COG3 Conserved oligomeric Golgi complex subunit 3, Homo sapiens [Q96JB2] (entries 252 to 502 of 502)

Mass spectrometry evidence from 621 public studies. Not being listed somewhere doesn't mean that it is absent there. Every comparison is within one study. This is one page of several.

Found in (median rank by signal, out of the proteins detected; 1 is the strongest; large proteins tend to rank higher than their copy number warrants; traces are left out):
THP-1 macrophages — rank 3000 of 5500 (3 studies, 1500 to 3400)
pericytes (Homo sapiens with Severe acute respiratory syndrome coronavirus 2) — rank 3300 of 6500 (1 study)
Huh7 cells — rank 3600 of 7600 (7 studies, 1900 to 4200)
kidney tubules — rank 2900 of 5000 (1 study)
mature monocyte-derived dendritic cells (Homo sapiens with human herpesvirus 1) — rank 2500 of 3800 (1 study)
keratinocytes — rank 2700 of 4200 (3 studies, 2600 to 2700)
THP-1 cells — rank 3200 of 6000 (8 studies, middle half 3000 to 3400)
gastric cancer cell lines — rank 3600 of 7500 (1 study)
THP-1 cells (Homo sapiens with Semliki Forest virus) — rank 2900 of 4900 (1 study)
SCC13 cells — rank 2700 of 4400 (1 study)
induced hepatocytes — rank 3200 of 5900 (1 study)
SW480 cells — rank 3500 of 6900 (7 studies, 2200 to 4200)
jejunal enterocytes — rank 3300 of 6200 (1 study)
epidermis of skin equivalent — rank 2500 of 3700 (1 study)
pancreatic cancer cells — rank 3500 of 7000 (2 studies, 2700 to 4400)
induced neurons — rank 3700 of 7600 (3 studies, 2200 to 4100)
KCNR cells — rank 3900 of 8700 (1 study)
colorectal adenoma — rank 3000 of 5200 (2 studies, 2900 to 3100)
A673 cells — rank 3400 of 6300 (1 study)
cortical organoids — rank 3000 of 4900 (3 studies, 2200 to 3100)
ML-2 cells — rank 3200 of 5800 (1 study)
kidney tubulointerstitium — rank 3500 of 6800 (1 study)
foreskin fibroblasts — rank 3600 of 7200 (1 study)
dermal lymphatic endothelial cells — rank 2900 of 4600 (1 study)
monocyte-derived mature dendritic cells (Homo sapiens with Human alphaherpesvirus 1) — rank 2600 of 3900 (1 study)
Huh1 cells — rank 3300 of 5900 (2 studies, 2100 to 4500)
T-ALL cells — rank 3700 of 7500 (1 study)
SCaBER cells — rank 3100 of 5400 (1 study)
SNU-387 cells — rank 3400 of 6300 (2 studies, 3100 to 3700)
SW620 cells — rank 3500 of 6800 (3 studies, 2000 to 4100)
A375 cells — rank 3400 of 6100 (11 studies, middle half 2600 to 3600)
SK-MEL-147 cells — rank 3900 of 8000 (1 study)
SH-SY5Y cells — rank 3800 of 7500 (11 studies, middle half 3000 to 4200)
Merkel cell carcinoma xenograft tumor (Homo sapiens with Mus musculus) — rank 4500 of 11000 (1 study)
lung microvascular endothelial cells — rank 3000 of 4600 (1 study)
MOLM-13 cells — rank 3800 of 7600 (2 studies, 3300 to 4300)
DKFZ-BT66 cells — rank 3300 of 5700 (1 study)
Caco-2 cells (Homo sapiens with Severe acute respiratory syndrome coronavirus 2) — rank 3500 of 6300 (2 studies, 2700 to 4300)
iPSC-derived cardiomyocytes — rank 3600 of 6500 (3 studies, 3300 to 4200)
MAST109 cells — rank 4100 of 8700 (1 study)
HEK293A cells — rank 2900 of 4400 (1 study)
OECM-1 cells — rank 3600 of 6700 (1 study)
dermal fibroblasts — rank 3400 of 5900 (5 studies, 2500 to 4300)
lymphoma cell lines — rank 4200 of 9100 (1 study)
LM3 cells — rank 3200 of 5300 (1 study)
colon cancer cells — rank 3500 of 6100 (1 study)
2-cell embryo — rank 3500 of 6100 (1 study)
prostate cancer cells — rank 4100 of 8400 (2 studies, 3300 to 4800)
lung adenocarcinoma cells — rank 3800 of 7100 (2 studies, 3400 to 4200)
HUVEC — rank 3600 of 6500 (5 studies, 3000 to 4600)
iPSC-derived microglia — rank 3700 of 6700 (2 studies, 2800 to 4600)
dentate gyrus — rank 3100 of 4900 (1 study)
CD4+ T cells — rank 4000 of 7700 (2 studies, 2700 to 5200)
astrocytes — rank 3400 of 5600 (1 study)
EGI-1 cells — rank 3400 of 5800 (1 study)
skin tumor — rank 3700 of 6500 (1 study)
Flp-In T-REx 293 cells — rank 4100 of 8300 (1 study)
pancreatic islets — rank 3100 of 4700 (3 studies, 2400 to 3400)
liver — rank 3200 of 4800 (7 studies, 2100 to 4100)
BJ-5ta cells — rank 3700 of 6400 (1 study)
cholangiocytes — rank 4000 of 7500 (1 study)
HL-60 cells — rank 3400 of 5500 (4 studies, 2400 to 3600)
induced pluripotent stem cells — rank 4000 of 7700 (12 studies, middle half 3600 to 4400)
jejunal mucosa — rank 3700 of 6400 (1 study)
jejunal enteroids — rank 3800 of 6700 (1 study)
MNT-1 cells — rank 3500 of 5800 (2 studies, 1600 to 5400)
lung tumor — rank 3500 of 5900 (2 studies, 2900 to 4200)
BT40 cells — rank 3100 of 4600 (1 study)
A2780 cells — rank 4000 of 7300 (1 study)
iPSC-derived myoblasts — rank 3500 of 5700 (1 study)
memory T cells — rank 3400 of 5500 (1 study)
HPNE cells — rank 3200 of 4900 (1 study)
breast — rank 3500 of 5900 (3 studies, 400 to 4300)
A549 cells — rank 4000 of 7400 (16 studies, middle half 3600 to 4300)
PL-21 cells — rank 3500 of 5700 (1 study)
HCCLM3 cells — rank 3600 of 5800 (1 study)
Mast97 cells — rank 4400 of 8700 (1 study)
cerebral organoids — rank 4100 of 7500 (3 studies, 2400 to 4400)
stem cell-derived cerebral organoids — rank 3500 of 5600 (1 study)
T2 cells — rank 3200 of 4700 (1 study)
skin organoid epidermis — rank 4000 of 7100 (1 study)
left ventricle — rank 3700 of 6200 (3 studies, 3500 to 3900)
cancer cell lines — rank 3900 of 6900 (2 studies, 3600 to 4300)
exocrine pancreas — rank 3600 of 5800 (2 studies, 3300 to 3900)
iPSC-derived astrocytes — rank 3900 of 6800 (3 studies, 3200 to 4600)
KBM-7 cells — rank 4100 of 7500 (1 study)
liver endothelial cells — rank 4400 of 8400 (1 study)
Calu-3 cells — rank 4100 of 7400 (2 studies, 3500 to 4700)
hepatic stellate cells — rank 3800 of 6400 (1 study)
LS174T cells — rank 3700 of 6000 (1 study)
SK-N-BE(2) cells — rank 3900 of 6800 (2 studies, 3500 to 4400)
BLM cells — rank 4200 of 7700 (1 study)
astrocytes (Homo sapiens with Human immunodeficiency virus 1 with Severe acute respiratory syndrome coronavirus 2) — rank 3600 of 5600 (1 study)
cancer-associated fibroblasts — rank 3900 of 6700 (2 studies, 3800 to 4000)
DKFZ-BT40 cells — rank 3600 of 5600 (1 study)
iPSC-derived neurons — rank 4100 of 7500 (4 studies, 2000 to 4700)
HEK293 cells — rank 4100 of 7200 (19 studies, middle half 3700 to 4900)
blood outgrowth endothelial cells — rank 4400 of 8300 (1 study)
iPSC-derived dopaminergic neurons — rank 4500 of 8800 (1 study)
iPSC-derived midbrain dopaminergic neurons — rank 4000 of 6800 (2 studies, 3100 to 4800)
U-937 cells — rank 3800 of 6100 (4 studies, 3000 to 4200)
astrocytes (Homo sapiens with Severe acute respiratory syndrome coronavirus 2) — rank 3600 of 5600 (1 study)
PLB-985 cells — rank 3700 of 5900 (1 study)
hepatocytes — rank 3500 of 5100 (1 study)
U2OS cells — rank 4300 of 7600 (7 studies, 2400 to 5700)
HUVEC-CS cells — rank 3800 of 5900 (1 study)
MEG-01 cells — rank 4200 of 7300 (2 studies, 3500 to 4800)
MelJuSo cells — rank 4000 of 6700 (1 study)
Flp-In 293 cells — rank 4300 of 7700 (1 study)
adrenal gland — rank 4100 of 6900 (2 studies, 4000 to 4200)
liver metastasis — rank 4100 of 7000 (1 study)
T cells — rank 3600 of 5400 (1 study)
MIA PaCa-2 cells — rank 4000 of 6500 (4 studies, 3700 to 5000)
A549 cells (Homo sapiens with Influenza B virus) — rank 3600 of 5300 (1 study)
peripheral blood leukemia cells — rank 3700 of 5600 (2 studies, 3600 to 3800)
CD8+ CAR-T cells — rank 4000 of 6400 (1 study)
prefrontal cortex — rank 4600 of 8500 (1 study)
mobilized peripheral blood CD34+ cells — rank 4500 of 8300 (1 study)
umbilical vein endothelial cells — rank 3800 of 5900 (2 studies, 3300 to 4300)
microglia — rank 4200 of 7200 (1 study)
kidney — rank 4000 of 6400 (1 study)
Jurkat cells — rank 4300 of 7500 (9 studies, middle half 4000 to 4800)
MOLT-4 cells — rank 3900 of 6100 (1 study)
NCI-H2030 cells — rank 4500 of 7900 (1 study)
SKOV3-IP1 cells — rank 4000 of 6300 (1 study)
peripheral blood AML blasts — rank 3800 of 5500 (1 study)
NB4 cells — rank 3900 of 6000 (1 study)
hESC-derived organoids — rank 4300 of 7200 (1 study)
HAP1 cells — rank 4300 of 7200 (8 studies, middle half 3200 to 4900)
cardiac endothelial cells — rank 4700 of 8400 (1 study)
U251 cells — rank 3800 of 5400 (1 study)
glioma stem cells — rank 4700 of 8500 (2 studies, 4600 to 4800)
QBI-293 cells — rank 4300 of 7000 (1 study)
cerebral cortex — rank 3800 of 5500 (1 study)
brain endothelial cells — rank 4700 of 8500 (1 study)
aortic endothelial cells — rank 4800 of 8600 (1 study)
K562 cells — rank 4300 of 7000 (13 studies, middle half 3600 to 4700)
leukemic stem/progenitor cells — rank 4600 of 7800 (1 study)
EBC-1 cells — rank 4400 of 7100 (1 study)
MM.1S cells — rank 4300 of 7000 (3 studies, 1300 to 4700)
lung endothelial cells — rank 4800 of 8500 (1 study)
HMC3 cells — rank 4700 of 8200 (1 study)
skin fibroblasts — rank 3900 of 5700 (3 studies, 2700 to 4800)
kidney endothelial cells — rank 4800 of 8500 (1 study)
A431 cells — rank 4700 of 8000 (2 studies, 4000 to 5400)
NCI-H292 cells — rank 4100 of 6000 (1 study)
U1 cells (Homo sapiens with Human immunodeficiency virus 1) — rank 4200 of 6400 (1 study)
DU145 cells — rank 4100 of 6000 (1 study)
hippocampal graft (Homo sapiens with Mus musculus) — rank 4600 of 7600 (1 study)
OCI-AML2 cells — rank 4100 of 6100 (1 study)
cardiac organoids — rank 4300 of 6600 (1 study)
tumor — rank 4200 of 6200 (1 study)
PANC-1 cells — rank 4400 of 6600 (3 studies, 2800 to 4600)
embryoid bodies — rank 4600 of 7200 (1 study)
valve interstitial cells — rank 4700 of 7600 (1 study)
BE(2)-C cells — rank 4700 of 7400 (1 study)
H460 cells — rank 4500 of 6500 (1 study)
Ewing sarcoma cells — rank 4800 of 7300 (1 study)
OV81.2 cells — rank 4800 of 7200 (1 study)
SK-MEL-2 cells — rank 4600 of 6600 (1 study)
endothelial colony forming cells — rank 5200 of 8300 (1 study)
white matter — rank 4800 of 6900 (1 study)
HEK293 Flp-In cells — rank 5600 of 8400 (1 study)

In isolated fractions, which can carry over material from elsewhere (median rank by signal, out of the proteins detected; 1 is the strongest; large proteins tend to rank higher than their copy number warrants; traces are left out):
MCF7 cells, extracellular vesicles — rank 600 of 2600 (1 study)
fibroblasts, cytosol (Homo sapiens with Murine respirovirus) — rank 1100 of 5900 (1 study)
fibroblasts, cytosol — rank 1200 of 6100 (1 study)
SHEP21N cells, membranes — rank 900 of 3200 (1 study)
HEK293T cells, microsomes — rank 1400 of 6400 (1 study)
fibroblasts, organelles (Homo sapiens with Murine respirovirus) — rank 1500 of 6700 (1 study)
fibroblasts, organelles — rank 1600 of 6700 (1 study)
Huh7 cells, cytoplasm — rank 1600 of 5700 (1 study)

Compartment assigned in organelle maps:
cytosol (UniProt gives Golgi) — U2OS cells, SGBS adipocytes, SGBS preadipocytes, A549 cells

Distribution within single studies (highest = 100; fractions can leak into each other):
LCC2 cells 100, SK-BR-3 cells 97, MCF7 cells 91, HCC1954 cells 75, down to HCC1569 cells 52
HCC1419 cells 100, MCF7 cells 83, T47D cells 78, HCC38 cells 68, down to SUM149PT cells 48
MDA-MB-453 cells 100, SUM185PE cells 83, HCC1937 cells 55, MDA-MB-468 cells 54, down to HCC2157 cells 42
TANOUE cells 100, MN-60 cells 71, ALL-PO cells 67, COG-LL-402h cells 63, down to SEM cells 31
SK-N-AS cells 100, CAL-33 cells 68, HEK293T cells 47, Jurkat cells 42
PLC/PRF/5 cells 100, HepG2 cells 95, SNU-387 cells 89, Huh7 cells 73, down to HLE cells 23
MCF7 cells 100, SK-MEL-147 cells 46, A431 cells 45, LPS141 cells 42, down to NCI-H1975 cells 16
AsPC-1 cells 100, SW1990 cells 99, HPAC cells 97, Panc 10.05 cells 77, down to MIA PaCa-2 cells 32
LNCaP cells 100, HepG2 cells 73, A549 cells 33, MCF7 cells 29, down to U2OS cells 5
PLC/PRF/5 cells 100, HepG2 cells 96, SNU-387 cells 90, Huh7 cells 73, down to HLE cells 23
fractions of neural stem cells: cytosol 100, whole 83, nucleus 21
NOMO-1 cells 100, MOLM-16 cells 71, K562 cells 41
fractions of HEK293T cells: microsomes 100, whole 80, REEP5-positive ER membrane vesicles 42
fractions of MDA-MB-231 cells: small extracellular vesicles 100, blebbisomes 65, large extracellular vesicles 54, motile vesicles 44

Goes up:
TGS1 knockdown vs control shRNA, in human acute myeloid leukaemia cells: 1.9x (n=3)
EBV infection (14 days) vs uninfected, in primary B cells isolated from human peripheral blood and cultured: 1.4x (n=3)
EBV infection (28 days) vs uninfected, in primary B cells isolated from human peripheral blood and cultured: 1.5x (n=3)
triple-negative breast tumor vs matched adjacent non-tumor tissue, in surgically resected breast tissue from patients with triple-negative breast cancer: 2.3x (n=9)
Q-VD-OPh vs DMSO vehicle, in normal human epidermal keratinocytes cultured from neonatal foreskin: 2.6x (n=3)
14 days on 3D PDMS scaffolds vs day 0, in CD34-positive hematopoietic stem cells from mobilized peripheral blood of healthy donors, expanded in vitro: 1.6x (n=4)
PSTK knockout vs wild type, in human HT-1080 cells: 2.3x (n=5)
PSTK knockout vs wild type, both treated with BSO, in human HT-1080 cells: 2.5x (n=5)
Ngn2-induced neurons (18 days) vs hiPSCs, in human hiPSC-derived Ngn2-induced neurons vs human hiPSCs: 1.7x (n=2)
day 4 vs day 0 of neuronal differentiation, in H9 human embryonic stem cells differentiating into induced neurons by NGN2 induction: 1.3x (n=2)
day 6 vs day 0 of neuronal differentiation, in H9 human embryonic stem cells differentiating into induced neurons by NGN2 induction: 1.4x (n=2)
day 12 vs day 0 of neuronal differentiation, in H9 human embryonic stem cells differentiating into induced neurons by NGN2 induction: 1.4x (n=2)
ATG12 knockout vs wild type, in human H9 embryonic stem cell-derived induced neurons at day 20 of differentiation: 1.3x (n=4)
day 14 of neuronal induction vs undifferentiated iPSCs, in human iPSC-derived cells carrying doxycycline-inducible NGN2, cultured feeder-free: 1.6x (n=3)
day 17 of differentiation vs day 0, in human induced pluripotent stem cells differentiated into keratinocytes in culture: 1.7x (n=5)
day 7 of differentiation vs day 0 iPSCs, in human Ff-I01 iPSCs differentiated into hepatocyte-like cells in 2D culture: 1.4x (n=3)
day 11 of differentiation vs day 0 iPSCs, in human Ff-I01 iPSCs differentiated into hepatocyte-like cells in 2D culture: 1.5x (n=3)
day 13 of differentiation vs day 0 iPSCs, in human Ff-I01 iPSCs differentiated into hepatocyte-like cells in 2D culture: 2.3x (n=3)
day 17 of differentiation vs day 0 iPSCs, in human Ff-I01 iPSCs differentiated into hepatocyte-like cells in 2D culture: 3x (n=2)
day 21 of differentiation vs day 0 iPSCs, in human Ff-I01 iPSCs differentiated into hepatocyte-like cells in 2D culture: 2.5x (n=3)
hypoxia (1% O2, 48 h) then 5-day normoxic recovery vs normoxia at day 25, in iPSC-derived kidney organoids at day 25 of differentiation: 1.9x (n=4)
differentiation day 4 (96 h) vs proliferating myoblasts (day -1), in immortalized human KM155C25 skeletal muscle satellite cells: 1.4x (n=3)
hepatocellular carcinoma tumor vs adjacent non-tumor tissue, in liver tissue from patients with hepatocellular carcinoma: 2.9x (n=124)
hepatocellular carcinoma tumor vs adjacent non-tumorous liver, in immune cell-depleted cell pellets (tumor, hepatocyte and stromal cells) from liver tissue of patients with hepatocellular carcinoma: 2.2x (n=29)
LNCaP prostate cancer cells vs benign RWPE-1 cells, both in MEM, in human LNCaP prostate cancer cells vs human RWPE-1 benign prostate epithelial cells: 1.6x (n=3)
10 nM R1881 vs ethanol vehicle, in human LNCaP cells grown in charcoal-stripped serum medium: 1.6x (n=3)
day 15 of differentiation vs day 0, wild type, in human LUHMES cells differentiated towards neurons in culture: 2.3x (n=3)
TGF-β1 (10 days) vs untreated, in human MCF10A cells: 1.4x (n=2)
co-culture with neural progenitor cells vs spheroids alone, in human MCF-7 breast cancer cells FACS-sorted from 3D spheroids: 1.4x (n=4)
ONECUT2 induction with doxycycline vs uninduced, in human NCI-H510 small cell lung cancer cells with doxycycline-inducible ONECUT2: 3.6x (n=4)
radioresistant OE33R vs parental radiosensitive OE33P, in human OE33 oesophageal adenocarcinoma cells: 1.7x (n=4)
JWJ-01-306 (5 days) vs DMSO, in human pancreatic ductal adenocarcinoma cells: 1.8x (n=3)
sotorasib plus JWJ-01-306 vs sotorasib alone (5 days), in human pancreatic ductal adenocarcinoma cells: 1.7x (n=3)
day 59 duct-like organoids vs day 13 pancreatic progenitors, in pancreatic cells differentiated in vitro from human embryonic stem cell line HUES8: 1.7x (n=3)
5 uM brequinar (24 h) vs DMSO, in human PaTu-8902 pancreatic cancer cells: 1.3x (n=3)
10 µM TBBPA vs DMSO (8 days), in in vitro differentiated human SGBS adipocytes: 1.8x (n=4)
CPSF6 knockdown vs non-silencing control, both at 39 °C, in human U-2 OS osteosarcoma cells: quantified only in CPSF6 KD 39 °C (n=4)
etoposide-resistant WERI-ETOR vs parental WERI-RB1, in human WERI-RB1 retinoblastoma cells: 1.6x (n=5)

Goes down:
paraquat (100 µM, 24 h) vs untreated, in primary human brain microvascular endothelial cells: 3.5x (n=3)
7 days after wounding vs 1 day after wounding, in full-thickness skin biopsies from leg wounds of healthy older adults: 1.4x (n=14)
MZ1-resistant vs parental, in human SUM159 breast cancer cells: 2.4x (n=4)

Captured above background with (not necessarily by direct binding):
p62 pull-down vs IgG control, untreated cells, in anti-p62 immunoprecipitates from human A549 cells vs IgG control immunoprecipitates from human A549 cells: 5.6x (n=4)
wild-type Sec61b pull-down vs control pull-down, in Sec61b pull-downs from human HEK293 cells: quantified only in Sec61b WT (n=2)
wild-type Sec61b pull-down with ER stress-inducing drug vs control pull-down, in Sec61b pull-downs from human HEK293 cells: quantified only in Sec61b WT + drug (n=2)
APEX2-ULK1 vs APEX2 alone, both with FIP200 siRNA, in APEX2 proximity-labelling streptavidin pull-downs from human HEK293 Flp-In T-REx cells: 2.7x (n=3)
GFP-TSPN6 pull-down vs GFP alone, in anti-GFP pull-downs from human MCF-7 cells overexpressing GFP-tagged proteins vs anti-GFP pull-downs from human MCF-7 cells overexpressing GFP: 17x (n=4)
Flag-UBL3 pull-down vs Flag empty vector, in anti-FLAG pull-downs from human MDA-MB-231 cells: quantified only in Flag-UBL3 (n=3)
Flag-UBL3 pull-down vs Flag-UBL3 C113/114A mutant pull-down, in anti-FLAG pull-downs from human MDA-MB-231 cells: quantified only in Flag-UBL3 (n=3)
SLAP-Flag pull-down vs control pull-down, in anti-Flag pull-downs from human SW620 colorectal cancer cells: 3.1x (n=3)
APEX2-ULK1 wild type vs APEX2 alone, both tethered to mitochondria, in APEX2 proximity-labelling streptavidin pull-downs from human U2OS Flp-In T-REx cells expressing mitochondria-anchored FRB-FIS1: 3.2x (n=3)
Rab3b-APEX2 pull-down vs NES-APEX2 pull-down, in streptavidin pull-downs of biotinylated proteins from human umbilical vein endothelial cells (HUVEC): 2.8x (n=3)

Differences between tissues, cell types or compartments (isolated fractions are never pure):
fibroblasts vs iPSCs, in Homo sapiens: 1.4x higher (n=3)
foreskin fibroblasts vs H9 embryonic stem cells, in Homo sapiens: 1.3x higher (n=3)
HepG2 cells vs PH5CH hepatocytes, in Homo sapiens: 2.7x higher (n=3)
MoVes vs small EVs, in extracellular vesicles from human MDA-MB-231 breast cancer cells: 2.2x lower (n=3)
nucleus vs cytosol, in human neural stem cells: 4.7x lower (n=4)
RKO cells vs iPSCs, in Homo sapiens: 1.6x higher (n=3)

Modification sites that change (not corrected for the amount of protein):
S212 phosphorylation (Q96JB2): 10% serum (10 min) vs untreated, in human ML-1 cells: 9.3x lower (n=4)
S533 phosphorylation (Q96JB2): SCF (8 min) vs untreated, in human skin-derived mast cells cultured from skin: quantified only in SCF 8 min (n=3)
S663 phosphorylation (Q96JB2): 10% serum (10 min) vs untreated, in human HaCaT cells: 3.8x higher (n=4)
S663 phosphorylation (Q96JB2): Salmonella infection (30 min) vs uninfected, in human HCT116 cells: 6.1x higher (n=3)
S663 phosphorylation (Q96JB2): Salmonella infection (2 h) vs uninfected, in human HCT116 cells: 3.3x higher (n=3)
S663 phosphorylation (Q96JB2): Salmonella infection for 2 h vs 30 min, in human HCT116 cells: 1.9x lower (n=3)
S663 phosphorylation (Q96JB2): cisplatin for 24 h vs untreated, V5 control cells, in human OVCAR5 ovarian cancer cells: 2.9x lower (n=4)
S663 phosphorylation (Q96JB2): trametinib (1 µM, 2 h) vs DMSO, in human WM239a melanoma cells stably expressing BRAF V600E: 3.3x lower (n=4)